# TG 15:0_34:2

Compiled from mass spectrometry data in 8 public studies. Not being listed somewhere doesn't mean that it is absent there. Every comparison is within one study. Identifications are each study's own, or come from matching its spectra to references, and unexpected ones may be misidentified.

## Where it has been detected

blood plasma (Homo sapiens) [3 studies]
blood serum (Homo sapiens) [1 study]
umbilical cord blood plasma (Homo sapiens) [1 study]
MCF-7 cells (Homo sapiens) [1 study]
T-47D cells (Homo sapiens) [1 study]
A549 cells (Homo sapiens) [1 study]
bone marrow-derived macrophages (Mus musculus) [1 study]

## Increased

bone marrow-derived macrophages from male C57BL/6J mice | TLR7 ligand (48 h) vs untreated | quantified only in TLR7 (n=4)
bone marrow-derived macrophages from male C57BL/6J mice | TLR9 ligand (48 h) vs untreated | quantified only in TLR9 (n=4)
bone marrow-derived macrophages from male C57BL/6J mice | TLR2 ligand (48 h) vs no ligand, both preloaded with acetylated LDL | 1.8x (n=4)
bone marrow-derived macrophages from male C57BL/6J mice | TLR3 ligand (48 h) vs no ligand, both preloaded with acetylated LDL | 3.5x (n=4); this study has 3 more such comparisons
bone marrow-derived macrophages differentiated in culture from C57BL/6J mice | TLR2 ligand (24 h) vs untreated | 1.7x (n=4)
bone marrow-derived macrophages differentiated in culture from C57BL/6J mice | TLR7 ligand (24 h) vs untreated | 1.7x (n=4)
bone marrow-derived macrophages differentiated in culture from C57BL/6J mice | TLR9 ligand (24 h) vs untreated | 2x (n=4)
bone marrow-derived macrophages differentiated in culture from C57BL/6J mice | TLR2 ligand (48 h) vs untreated | 4.7x (n=4); this study has 4 more such comparisons
bone marrow-derived macrophages from C57BL/6J mice | TLR2 ligand (48 h) vs untreated | 5.9x (n=4)
bone marrow-derived macrophages from C57BL/6J mice | TLR3 ligand (48 h) vs untreated | 16x (n=4)
bone marrow-derived macrophages from C57BL/6J mice | TLR4 ligand (48 h) vs untreated | 13x (n=4)
bone marrow-derived macrophages from C57BL/6J mice | TLR7 ligand (48 h) vs untreated | 23x (n=4); this study has 2 more such comparisons
bone marrow-derived macrophages from C57BL/6J mice, wild-type | interferon-beta vs untreated | 1.8x (n=4)
bone marrow-derived macrophages from C57BL/6J mice, wild-type | interferon-gamma vs untreated | 3x (n=4)
bone marrow-derived macrophages from C57BL/6J mice, wild-type | TLR3 ligand vs untreated | 4.9x (n=4)
bone marrow-derived macrophages from C57BL/6J mice, wild-type | TLR4 ligand vs untreated | 8x (n=4)
bone marrow-derived macrophages from C57BL/6J mice, wild-type | TLR4 ligand plus interferon-gamma vs untreated | 16x (n=4)
human MCF-7 breast cancer cells | giredestrant (1 nM, 7 days) vs DMSO | 1.6x (n=4)
human MCF-7 breast cancer cells | giredestrant plus palbociclib (7 days) vs DMSO | 2.3x (n=4)

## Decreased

human T-47D breast cancer cells | giredestrant plus palbociclib (7 days) vs DMSO | 1.8x (n=4)